## Agps Alkyldihydroxyacetonephosphate synthase, peroxisomal in Rattus norvegicus

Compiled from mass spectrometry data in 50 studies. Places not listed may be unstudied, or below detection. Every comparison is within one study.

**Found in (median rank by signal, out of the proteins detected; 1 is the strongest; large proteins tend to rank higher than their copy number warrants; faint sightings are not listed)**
cultured neuronal cells	rank 1200 of 6300 (1 study)
primitive heart tube	rank 1300 of 7100 (1 study)
biotube graft	rank 670 of 1600 (1 study)
cortical neurons	rank 1200 of 4700 (1 study)
Sertoli cells	rank 1300 of 4400 (1 study)
heart primordium	rank 1700 of 7200 (1 study)
oligodendrocyte precursor cells	rank 1300 of 3400 (1 study)
spinal cord	rank 1600 of 5500 (4 studies, 1500 to 4200)
trigeminal ganglion	rank 1600 of 4800 (1 study)
NR8383 macrophages	rank 860 of 1300 (1 study)
cardiomyocytes	rank 1600 of 4000 (3 studies, 1300 to 2800)
PC12 cells	rank 1500 of 3600 (1 study)
astrocytes	rank 1600 of 3700 (1 study)
heart	rank 2100 of 6400 (3 studies, 2000 to 3100)
cardiomyocyte-neuron co-culture	rank 1300 of 2500 (1 study)
INS-1 cells	rank 1900 of 5000 (1 study)
frontal cortex	rank 2200 of 6700 (1 study)
spermatocytes	rank 1900 of 4300 (1 study)
cardiac fibroblasts	rank 1500 of 2800 (1 study)
spermatids	rank 1900 of 4200 (1 study)
R28 cells	rank 1900 of 4200 (1 study)
glomerulus	rank 2300 of 6200 (1 study)
NR8383 cells	rank 1800 of 3700 (2 studies, 890 to 2700)
prostate	rank 1900 of 3900 (1 study)
brain	rank 2300 of 5700 (2 studies, 1800 to 2800)
INS-1 832/13 cells	rank 1900 of 3200 (1 study)
hippocampus	rank 2900 of 7300 (2 studies, 2700 to 3100)
spleen	rank 1800 of 2600 (1 study)
INS-1E cells	rank 3500 of 10000 (1 study)
thymus	rank 2200 of 3800 (1 study)
kidney tubules	rank 2800 of 5900 (1 study)
atrial cardiomyocytes	rank 2400 of 4400 (1 study)
RCS cells	rank 2100 of 3400 (1 study)
neurointermediate lobe of pituitary	rank 3200 of 7400 (2 studies, 2800 to 3600)
lung	rank 3300 of 7600 (2 studies, 2600 to 4000)
testis	rank 2100 of 3100 (3 studies, 1800 to 3400)
heart left ventricle	rank 2300 of 3400 (1 study)
kidney	rank 3400 of 7300 (3 studies, 3200 to 4600)
bone marrow mesenchymal stromal cells	rank 3500 of 7300 (1 study)
liver	rank 3400 of 5900 (2 studies, 2600 to 4100)
right atrium	rank 3500 of 5700 (1 study)
left atrium	rank 3500 of 5600 (1 study)
right ventricle	rank 3500 of 5300 (1 study)

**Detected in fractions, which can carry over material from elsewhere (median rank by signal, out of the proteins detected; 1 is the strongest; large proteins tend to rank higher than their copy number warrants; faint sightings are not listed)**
L6 myoblasts, membranes	rank 520 of 6200 (1 study)
frontal cortex, synaptosomes	rank 1500 of 6700 (1 study)
INS-1E cells, membranes	rank 2000 of 9300 (1 study)

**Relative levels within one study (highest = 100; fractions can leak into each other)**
fractions of INS-1E cells: membranes 100, whole 47, nucleus 19, cytoplasm 12

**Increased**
colonic epithelial cells isolated from male Wistar Munich rats | bile acid diet (1% w/w, 10 days) vs control diet | 1.3-fold (n=5)

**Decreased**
rat RCS chondrosarcoma cells | Torin1 vs untreated, wild type | 2.3-fold (n=4)
rat RCS chondrosarcoma cells | Torin1 vs untreated, Fam134a knockout | 2.6-fold (n=4)
rat RCS chondrosarcoma cells | Torin1 vs untreated, Fam134a/b/c triple knockout | 1.6-fold (n=4)
rat RCS chondrosarcoma cells | Torin1 vs untreated, Tex264 knockout | 2-fold (n=4)

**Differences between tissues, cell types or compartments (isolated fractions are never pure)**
Rattus norvegicus INS-1E cells | cytoplasm vs total lysate | 5.6-fold lower (n=3)
Rattus norvegicus INS-1E cells | membrane fraction vs total lysate | 1.8-fold higher (n=3)
Rattus norvegicus INS-1E cells | nucleus vs total lysate | 2.6-fold lower (n=3)

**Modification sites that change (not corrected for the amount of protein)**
S51 phosphorylation (Q9EQR2): differentiated rat L6 myotubes | hyperosmotic stress vs untreated | 1.6-fold higher (n=3)